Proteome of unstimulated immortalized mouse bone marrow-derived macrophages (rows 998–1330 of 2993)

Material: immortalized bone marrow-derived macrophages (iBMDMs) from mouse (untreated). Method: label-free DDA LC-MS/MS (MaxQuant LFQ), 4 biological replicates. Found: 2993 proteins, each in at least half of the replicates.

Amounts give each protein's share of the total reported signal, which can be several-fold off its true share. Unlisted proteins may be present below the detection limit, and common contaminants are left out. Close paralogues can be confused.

Nop58 – Nucleolar protein 58 | 96 ppm
Znf281 – Zinc finger protein 281 | 96 ppm
Aga – N(4)-(beta-N-acetylglucosaminyl)-L-asparaginase | 95 ppm
Dhx9 – ATP-dependent RNA helicase A | 95 ppm
Lims1 – LIM and senescent cell antigen-like-containing domain protein 1 | 95 ppm
Lars1 – Leucine--tRNA ligase, cytoplasmic | 95 ppm
Arrb1 – Beta-arrestin-1 | 95 ppm
Ppif – Peptidyl-prolyl cis-trans isomerase F, mitochondrial | 94 ppm
Igbp1 – Immunoglobulin-binding protein 1 | 94 ppm
Snw1 – SNW domain-containing protein 1 | 94 ppm
Poldip3 – Polymerase delta-interacting protein 3 | 94 ppm
Dnaja1 – DnaJ homolog subfamily A member 1 | 94 ppm
Hars1 – Histidine--tRNA ligase, cytoplasmic | 94 ppm
Guk1 – Guanylate kinase | 94 ppm
Acp2 – Lysosomal acid phosphatase | 94 ppm
Cdc5l – Cell division cycle 5-like protein | 94 ppm
Ttc1 – Tetratricopeptide repeat protein 1 | 93 ppm
Eif3j1/Eif3j2 – Eukaryotic translation initiation factor 3 subunit J-A | 93 ppm
Chmp4b – Charged multivesicular body protein 4b | 93 ppm
Adrm1 – Proteasomal ubiquitin receptor ADRM1 | 93 ppm
Mthfd1l – Monofunctional C1-tetrahydrofolate synthase, mitochondrial | 93 ppm
Slk – STE20-like serine/threonine-protein kinase | 93 ppm
Necap1 – Adaptin ear-binding coat-associated protein 1 | 92 ppm
Ndufs6 – NADH dehydrogenase [ubiquinone] iron-sulfur protein 6, mitochondrial | 92 ppm
Sf3a3 – Splicing factor 3A subunit 3 | 92 ppm
Rab1a – Ras-related protein Rab-1A | 92 ppm
Ncf1 – Neutrophil cytosol factor 1 | 92 ppm
Trim25 – E3 ubiquitin/ISG15 ligase TRIM25 | 92 ppm
Pfdn6 – Prefoldin subunit 6 | 92 ppm
Htra2 – Serine protease HTRA2, mitochondrial | 91 ppm
Btk – Tyrosine-protein kinase BTK | 91 ppm
Rae1 – mRNA export factor | 91 ppm
Chchd3 – MICOS complex subunit Mic19 | 91 ppm
Ak4 – Adenylate kinase 4, mitochondrial | 91 ppm
Dnajb11 – DnaJ homolog subfamily B member 11 | 91 ppm
Syk – Tyrosine-protein kinase SYK | 91 ppm
Dhx15 – ATP-dependent RNA helicase DHX15 | 90 ppm
Tor1aip1 – Torsin-1A-interacting protein 1 | 90 ppm
Hpcal1/Hpca – Hippocalcin-like protein 1 | 90 ppm
Ubl5 – Ubiquitin-like protein 5 | 90 ppm
Cuta – Protein CutA | 90 ppm
Nubp2 – Cytosolic Fe-S cluster assembly factor NUBP2 | 89 ppm
Nup62 – Nuclear pore glycoprotein p62 | 89 ppm
Eif4g2 – Eukaryotic translation initiation factor 4 gamma 2 | 89 ppm
Ppp5c – Serine/threonine-protein phosphatase 5 | 89 ppm
Atp2a2 – Sarcoplasmic/endoplasmic reticulum calcium ATPase 2 | 89 ppm
Chmp5 – Charged multivesicular body protein 5 | 89 ppm
Pafah1b2 – Platelet-activating factor acetylhydrolase IB subunit alpha2 | 89 ppm
Sec31a – Protein transport protein Sec31A | 89 ppm
Parp1 – Poly [ADP-ribose] polymerase 1 | 89 ppm
Arhgap17 – Rho GTPase-activating protein 17 | 88 ppm
Dnm2 – Dynamin-2 | 88 ppm
Rabif – Guanine nucleotide exchange factor MSS4 | 88 ppm
Cs – Citrate synthase, mitochondrial | 88 ppm
P2rx7 – P2X purinoceptor 7 | 88 ppm
Rab3il1 – Guanine nucleotide exchange factor for Rab-3A | 88 ppm
Abce1 – ATP-binding cassette sub-family E member 1 | 88 ppm
Eif3c – Eukaryotic translation initiation factor 3 subunit C | 88 ppm
Aip – AH receptor-interacting protein | 87 ppm
Hmgn5 – High mobility group nucleosome-binding domain-containing protein 5 | 87 ppm
Srp14 – Signal recognition particle 14 kDa protein | 87 ppm
Hgs – Hepatocyte growth factor-regulated tyrosine kinase substrate | 87 ppm
Rnpep – Aminopeptidase B | 87 ppm
Tcerg1 – Transcription elongation regulator 1 | 87 ppm
Tomm70 – Mitochondrial import receptor subunit TOM70 | 87 ppm
Apbb1ip – Amyloid beta A4 precursor protein-binding family B member 1-interacting protein | 87 ppm
Xrn2 – 5'-3' exoribonuclease 2 | 87 ppm
Sumo1 – Small ubiquitin-related modifier 1 | 86 ppm
Prdx3 – Thioredoxin-dependent peroxide reductase, mitochondrial | 86 ppm
Hnrnpr – Heterogeneous nuclear ribonucleoprotein Q | 86 ppm
Lonp1 – Lon protease homolog, mitochondrial | 86 ppm
Ubap2l – Ubiquitin-associated protein 2-like | 86 ppm
Naglu – Alpha-N-acetylglucosaminidase | 86 ppm
Eif3h – Eukaryotic translation initiation factor 3 subunit H | 86 ppm
Ssrp1 – FACT complex subunit SSRP1 | 86 ppm
Rad23b – UV excision repair protein RAD23 homolog B | 86 ppm
Arpc2 – Actin-related protein 2/3 complex subunit 2 | 85 ppm
Ethe1 – Persulfide dioxygenase ETHE1, mitochondrial | 85 ppm
Rbms1 – RNA-binding motif, single-stranded-interacting protein 1 | 85 ppm
Ik – Protein Red | 85 ppm
Larp4 – La-related protein 4 | 85 ppm
Mesd – LRP chaperone MESD | 85 ppm
Mbnl2 – Muscleblind-like protein 2 | 85 ppm
Acin1 – Apoptotic chromatin condensation inducer in the nucleus | 85 ppm
Fnbp1 – Formin-binding protein 1 | 85 ppm
Ufc1 – Ubiquitin-fold modifier-conjugating enzyme 1 | 85 ppm
Tcirg1 – V-type proton ATPase subunit a | 85 ppm
Fkbp8 – Peptidyl-prolyl cis-trans isomerase FKBP8 | 85 ppm
Lamtor2 – Ragulator complex protein LAMTOR2 | 84 ppm
Pdlim5 – PDZ and LIM domain protein 5 | 84 ppm
Mrpl15 – Large ribosomal subunit protein uL15m | 84 ppm
Itsn1 – Intersectin-1 | 84 ppm
Mcts1 – Malignant T-cell-amplified sequence 1 | 84 ppm
Cox7a2 – Cytochrome c oxidase subunit 7A2, mitochondrial | 84 ppm
Plekho2 – Pleckstrin homology domain-containing family O member 2 | 84 ppm
Tex264 – Testis-expressed protein 264 homolog | 84 ppm
Myg1 – MYG1 exonuclease | 84 ppm
Nherf1 – Na(+)/H(+) exchange regulatory cofactor NHE-RF1 | 84 ppm
Ugt1a7/Ugt1a9/Ugt1a6/… – UDP-glucuronosyltransferase 1A7 | 83 ppm
Calm3/Calm2/Calm1 – Calmodulin-3 | 83 ppm
Gtf2f2 – General transcription factor IIF subunit 2 | 83 ppm
Evl – Ena/VASP-like protein | 83 ppm
Tapbp – Tapasin | 83 ppm
Glb1 – Beta-galactosidase | 83 ppm
Washc2 – WASH complex subunit 2 | 83 ppm
Tbcb – Tubulin-folding cofactor B | 83 ppm
Bola1 – BolA-like protein 1 | 83 ppm
Nadk – NAD kinase | 83 ppm
Vbp1 – Prefoldin subunit 3 | 82 ppm
Sp140l2 – Sp140 nuclear body protein like 2 | 82 ppm
Ttn – Titin | 82 ppm
Irf2bp2 – Interferon regulatory factor 2-binding protein 2 | 82 ppm
Spart – Spartin | 82 ppm
Pabpc4 – Polyadenylate-binding protein | 82 ppm
Ppih – Peptidyl-prolyl cis-trans isomerase H | 82 ppm
Dnaaf3 – Dynein axonemal assembly factor 3 | 82 ppm
Dr1 – Protein Dr1 | 82 ppm
Rap1a – Ras-related protein Rap-1A | 82 ppm
Txnrd1 – Thioredoxin reductase 1, cytoplasmic | 81 ppm
Ncf4 – Neutrophil cytosol factor 4 | 81 ppm
Map2k4 – Dual specificity mitogen-activated protein kinase kinase 4 | 81 ppm
Psip1 – PC4 and SFRS1-interacting protein | 81 ppm
Lcp2 – Lymphocyte cytosolic protein 2 | 81 ppm
Gga1 – ADP-ribosylation factor-binding protein GGA1 | 81 ppm
Acly – ATP-citrate synthase | 81 ppm
Inppl1 – Phosphatidylinositol 3,4,5-trisphosphate 5-phosphatase 2 | 81 ppm
Myo1g – Unconventional myosin-Ig | 80 ppm
Mrps23 – Small ribosomal subunit protein mS23 | 80 ppm
Aoah – Acyloxyacyl hydrolase | 80 ppm
Ybx3 – Y-box-binding protein 3 | 80 ppm
Adissp – Adipose-secreted signaling protein | 80 ppm
Cnpy2 – Protein canopy homolog 2 | 80 ppm
Pym1 – Partner of Y14 and mago | 80 ppm
Kansl3 – KAT8 regulatory NSL complex subunit 3 | 80 ppm
P2rx4 – P2X purinoceptor 4 | 80 ppm
Igf1 – Insulin-like growth factor 1 | 80 ppm
Hmgcl – Hydroxymethylglutaryl-CoA lyase, mitochondrial | 80 ppm
Hcfc1 – Host cell factor 1 | 80 ppm
Sf3b5 – Splicing factor 3B subunit 5 | 80 ppm
Emb – Embigin | 80 ppm
Nop10 – H/ACA ribonucleoprotein complex subunit 3 | 79 ppm
Dut – Deoxyuridine 5'-triphosphate nucleotidohydrolase | 79 ppm
Gnb2 – Guanine nucleotide-binding protein G(I)/G(S)/G(T) subunit beta-2 | 79 ppm
Psmb6 – Proteasome subunit beta type-6 | 79 ppm
Ndufa6 – NADH dehydrogenase [ubiquinone] 1 alpha subcomplex subunit 6 | 79 ppm
Aldh9a1 – 4-trimethylaminobutyraldehyde dehydrogenase | 79 ppm
Eif2a – Eukaryotic translation initiation factor 2A | 79 ppm
Dtx3l – E3 ubiquitin-protein ligase DTX3L | 79 ppm
Sh3pxd2b – SH3 and PX domain-containing protein 2B | 79 ppm
Tomm5 – Mitochondrial import receptor subunit TOM5 homolog | 79 ppm
Peak1 – Inactive tyrosine-protein kinase PEAK1 | 79 ppm
Glg1 – Golgi apparatus protein 1 | 79 ppm
Jpt2 – Jupiter microtubule associated homolog 2 | 78 ppm
Ndufv2 – NADH dehydrogenase [ubiquinone] flavoprotein 2, mitochondrial | 78 ppm
Ifit3 – Interferon-induced protein with tetratricopeptide repeats 3 | 78 ppm
Smc3 – Structural maintenance of chromosomes protein 3 | 78 ppm
Sec13 – Protein SEC13 homolog | 78 ppm
Bub3 – Mitotic checkpoint protein BUB3 | 78 ppm
Prrc2c – Protein PRRC2C | 78 ppm
Pkn1 – Serine/threonine-protein kinase N1 | 78 ppm
Dlgap4 – Disks large-associated protein 4 | 78 ppm
Rrp1b – Ribosomal RNA processing protein 1 homolog B | 78 ppm
Blmh – Bleomycin hydrolase | 78 ppm
Eea1 – Early endosome antigen 1 | 77 ppm
Pfas – Phosphoribosylformylglycinamidine synthase | 77 ppm
Nsf – Vesicle-fusing ATPase | 77 ppm
Iah1 – Isoamyl acetate-hydrolyzing esterase 1 homolog | 77 ppm
Dazap1 – DAZ-associated protein 1 | 76 ppm
Sqstm1 – Sequestosome-1 | 76 ppm
Cth – Cystathionine gamma-lyase | 76 ppm
Kpna1 – Importin subunit alpha-5 | 76 ppm
Arhgap45 – Rho GTPase-activating protein 45 | 76 ppm
Sqor – Sulfide:quinone oxidoreductase, mitochondrial | 76 ppm
Cast – Calpastatin | 76 ppm
Colec12 – Collectin-12 | 76 ppm
Cpsf6 – Cleavage and polyadenylation specificity factor subunit 6 | 76 ppm
Pepd – Xaa-Pro dipeptidase | 76 ppm
Snap29 – Synaptosomal-associated protein 29 | 75 ppm
Nit2 – Omega-amidase NIT2 | 75 ppm
Upf1 – Regulator of nonsense transcripts 1 | 75 ppm
Wdr91 – WD repeat-containing protein 91 | 75 ppm
Pld4 – 5'-3' exonuclease PLD4 | 75 ppm
Pyhin1/Ifi214 – Pyrin and HIN domain-containing protein 1 | 74 ppm
Luc7l2 – Putative RNA-binding protein Luc7-like 2 | 74 ppm
Grk2 – Beta-adrenergic receptor kinase 1 | 74 ppm
Bclaf1 – Bcl-2-associated transcription factor 1 | 74 ppm
Arl3 – ADP-ribosylation factor-like protein 3 | 73 ppm
H2-L – H-2 class I histocompatibility antigen, L-D alpha chain | 73 ppm
Csnk1d – Casein kinase I isoform delta | 73 ppm
Psmb8 – Proteasome subunit beta type-8 | 73 ppm
Dpp7 – Dipeptidyl peptidase 2 | 73 ppm
Pdap1 – 28 kDa heat- and acid-stable phosphoprotein | 73 ppm
Pole3 – DNA polymerase epsilon subunit 3 | 73 ppm
Plpbp – Pyridoxal phosphate homeostasis protein | 73 ppm
Bin1 – Myc box-dependent-interacting protein 1 | 73 ppm
Eif5b – Eukaryotic translation initiation factor 5B | 72 ppm
Tpr – Nucleoprotein TPR | 72 ppm
Dhfr – Dihydrofolate reductase | 72 ppm
Casp8 – Caspase-8 | 72 ppm
Crk – Adapter molecule crk | 72 ppm
Ripk1 – Receptor-interacting serine/threonine-protein kinase 1 | 72 ppm
Dync1li1 – Cytoplasmic dynein 1 light intermediate chain 1 | 72 ppm
Mycbp – c-Myc-binding protein | 72 ppm
Cpne1 – Copine-1 | 72 ppm
Prpf4 – U4/U6 small nuclear ribonucleoprotein Prp4 | 72 ppm
Atp6v1c1 – V-type proton ATPase subunit C 1 | 72 ppm
Gas7 – Growth arrest-specific protein 7 | 72 ppm
Psmd1 – 26S proteasome non-ATPase regulatory subunit 1 | 71 ppm
Lamtor4 – Ragulator complex protein LAMTOR4 | 71 ppm
Hint2 – Adenosine 5'-monophosphoramidase HINT2 | 71 ppm
Stk10 – Serine/threonine-protein kinase 10 | 71 ppm
Glipr2 – Golgi-associated plant pathogenesis-related protein 1 | 71 ppm
Mrc1 – Macrophage mannose receptor 1 | 71 ppm
Rbx1 – E3 ubiquitin-protein ligase RBX1 | 71 ppm
Slc7a6os – Probable RNA polymerase II nuclear localization protein SLC7A6OS | 71 ppm
Exosc4 – Exosome complex component RRP41 | 71 ppm
Lrrfip1 – Leucine-rich repeat flightless-interacting protein 1 | 70 ppm
Zc3h11a – Zinc finger CCCH domain-containing protein 11A | 70 ppm
Psmd10 – 26S proteasome non-ATPase regulatory subunit 10 | 70 ppm
Tollip – Toll-interacting protein | 70 ppm
Ak3 – GTP:AMP phosphotransferase AK3, mitochondrial | 70 ppm
Dnajc7 – DnaJ homolog subfamily C member 7 | 70 ppm
Eloa – Elongin-A | 70 ppm
Lap3 – Cytosol aminopeptidase | 70 ppm
Pnkp – Bifunctional polynucleotide phosphatase/kinase | 70 ppm
Tfe3 – Transcription factor E3 | 70 ppm
Mpc1 – Mitochondrial pyruvate carrier 1 | 69 ppm
Galns – N-acetylgalactosamine-6-sulfatase | 69 ppm
Gars1 – Glycine--tRNA ligase | 69 ppm
Ddi2 – Protein DDI1 homolog 2 | 69 ppm
Rida – 2-iminobutanoate/2-iminopropanoate deaminase | 69 ppm
Clint1 – Clathrin interactor 1 | 69 ppm
Sf3a2 – Splicing factor 3A subunit 2 | 69 ppm
Rbm22 – Pre-mRNA-splicing factor RBM22 | 69 ppm
Rbm25 – RNA-binding protein 25 | 69 ppm
Nfs1 – Cysteine desulfurase | 69 ppm
Ptpa – Serine/threonine-protein phosphatase 2A activator | 69 ppm
Pik3ap1 – Phosphoinositide 3-kinase adapter protein 1 | 68 ppm
Ssr2 – Translocon-associated protein subunit beta | 68 ppm
Thumpd1 – THUMP domain-containing protein 1 | 68 ppm
Sart3 – Spliceosome associated factor 3, U4/U6 recycling protein | 68 ppm
Anxa11 – Annexin A11 | 68 ppm
Csk – Tyrosine-protein kinase CSK | 68 ppm
Sh3glb2 – Endophilin-B2 | 68 ppm
Ugp2 – UTP--glucose-1-phosphate uridylyltransferase | 68 ppm
Nudc – Nuclear migration protein nudC | 68 ppm
Cops8 – COP9 signalosome complex subunit 8 | 68 ppm
Arhgef1 – Rho guanine nucleotide exchange factor 1 | 68 ppm
Raver1 – Ribonucleoprotein PTB-binding 1 | 68 ppm
Aak1 – AP2-associated protein kinase 1 | 68 ppm
Colgalt1 – Procollagen galactosyltransferase 1 | 68 ppm
Impdh1 – Inosine-5'-monophosphate dehydrogenase 1 | 68 ppm
Ppp4c – Serine/threonine-protein phosphatase 4 catalytic subunit | 68 ppm
Ppp2r2a/Ppp2r2d – Serine/threonine-protein phosphatase 2A 55 kDa regulatory subunit B alpha isoform | 67 ppm
Dnah3 – Dynein axonemal heavy chain 3 | 67 ppm
Chmp3 – Charged multivesicular body protein 3 | 67 ppm
Mrps22 – Small ribosomal subunit protein mS22 | 67 ppm
Chmp2a – Charged multivesicular body protein 2a | 67 ppm
Wnk1 – Serine/threonine-protein kinase WNK1 | 67 ppm
Drap1 – Dr1-associated corepressor | 67 ppm
Scly – Selenocysteine lyase | 67 ppm
Rnaset2b/Rnaset2a – Ribonuclease T2-B | 67 ppm
Rigi – Antiviral innate immune response receptor RIG-I | 67 ppm
Tars1 – Threonine--tRNA ligase 1, cytoplasmic | 67 ppm
Larp7 – La-related protein 7 | 66 ppm
Myo1f – Unconventional myosin-If | 66 ppm
Fam136a – Protein FAM136A | 66 ppm
Ist1 – IST1 homolog | 66 ppm
Ggh – Gamma-glutamyl hydrolase | 66 ppm
Lamp1 – Lysosome-associated membrane glycoprotein 1 | 66 ppm
Hadh – Hydroxyacyl-coenzyme A dehydrogenase, mitochondrial | 66 ppm
Ppp1r9b – Neurabin-2 | 66 ppm
Sumf1 – Formylglycine-generating enzyme | 65 ppm
Ndufs1 – NADH-ubiquinone oxidoreductase 75 kDa subunit, mitochondrial | 65 ppm
Copb1 – Coatomer subunit beta | 65 ppm
Ndufs5 – NADH dehydrogenase [ubiquinone] iron-sulfur protein 5 | 65 ppm
Gk – Glycerol kinase | 65 ppm
Q91V76 – Ester hydrolase C11orf54 homolog | 65 ppm
Ap2a1 – AP-2 complex subunit alpha-1 | 65 ppm
Rcc1 – Regulator of chromosome condensation | 65 ppm
Gpx4 – Phospholipid hydroperoxide glutathione peroxidase GPX4 | 65 ppm
Znf622 – Cytoplasmic 60S subunit biogenesis factor ZNF622 | 65 ppm
Acadm – Medium-chain specific acyl-CoA dehydrogenase, mitochondrial | 65 ppm
Sdhaf2 – Succinate dehydrogenase assembly factor 2, mitochondrial | 65 ppm
Xpo1 – Exportin-1 | 65 ppm
Plin2 – Perilipin-2 | 65 ppm
Sec23b – Protein transport protein Sec23B | 65 ppm
Myof – Myoferlin | 65 ppm
Tra2a – Transformer-2 protein homolog alpha | 64 ppm
Trip4 – Activating signal cointegrator 1 | 64 ppm
Grhpr – Glyoxylate reductase/hydroxypyruvate reductase | 64 ppm
Stat1 – Signal transducer and activator of transcription 1 | 64 ppm
Nhlrc3 – NHL repeat-containing protein 3 | 64 ppm
Pikfyve – 1-phosphatidylinositol 3-phosphate 5-kinase | 64 ppm
Pdhx – Pyruvate dehydrogenase protein X component, mitochondrial | 64 ppm
Mavs – Mitochondrial antiviral-signaling protein | 64 ppm
Ap3s1 – AP-3 complex subunit sigma-1 | 64 ppm
Vcl – Vinculin | 64 ppm
Ndufb3 – NADH dehydrogenase [ubiquinone] 1 beta subcomplex subunit 3 | 64 ppm
Dars2 – Aspartate--tRNA ligase, mitochondrial | 64 ppm
Bcap31 – B-cell receptor-associated protein 31 | 63 ppm
Cisd1 – CDGSH iron-sulfur domain-containing protein 1 | 63 ppm
Timm10 – Mitochondrial import inner membrane translocase subunit Tim10 | 63 ppm
Impa1 – Inositol monophosphatase 1 | 63 ppm
Ifi35 – Interferon-induced 35 kDa protein homolog | 63 ppm
Serpinb6 – Serpin B6 | 63 ppm
Supt16h – FACT complex subunit SPT16 | 63 ppm
Hexim1 – Protein HEXIM1 | 63 ppm
Klc1 – Kinesin light chain 1 | 63 ppm
Nup50 – Nuclear pore complex protein Nup50 | 63 ppm
Gmps – GMP synthase [glutamine-hydrolyzing] | 63 ppm
Steap3 – Metalloreductase STEAP3 | 63 ppm
Cyfip1 – Cytoplasmic FMR1-interacting protein 1 | 63 ppm
Smarcc2 – SWI/SNF complex subunit SMARCC2 | 63 ppm
Xrcc1 – DNA repair protein XRCC1 | 63 ppm
Ssu72 – RNA polymerase II subunit A C-terminal domain phosphatase SSU72 | 63 ppm
Purb – Transcriptional regulator protein Pur-beta | 63 ppm
Mecr – Enoyl-[acyl-carrier-protein] reductase, mitochondrial | 62 ppm
Msr1 – Macrophage scavenger receptor types I and II | 62 ppm
Tsfm – Elongation factor Ts, mitochondrial | 62 ppm
Tbc1d5 – TBC1 domain family member 5 | 62 ppm
Ubap2 – Ubiquitin-associated protein 2 | 62 ppm
Sae1 – SUMO-activating enzyme subunit 1 | 62 ppm
Dok3 – Docking protein 3 | 62 ppm
Stx8 – Syntaxin-8 | 62 ppm
Mrpl23 – Large ribosomal subunit protein uL23m | 62 ppm
Numb – Protein numb homolog | 62 ppm
Rab11a/Rab11b – Ras-related protein Rab-11A | 62 ppm
Flnb – Filamin-B | 62 ppm
Smc2 – Structural maintenance of chromosomes protein 2 | 62 ppm
Pspc1 – Paraspeckle component 1 | 62 ppm
Ranbp3 – Ran-binding protein 3 | 61 ppm
Slain2 – SLAIN motif-containing protein 2 | 61 ppm